**Protein unc-119 homolog B (unc119b) in Danio rerio**

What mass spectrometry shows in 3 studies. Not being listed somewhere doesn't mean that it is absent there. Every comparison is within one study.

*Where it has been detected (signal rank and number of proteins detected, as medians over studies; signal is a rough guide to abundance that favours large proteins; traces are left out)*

- PAC2 cells; rank 950 of 6400 (1 study)
- eye; rank 980 of 2700 (1 study)
- ventricle; rank 3400 of 5000 (1 study)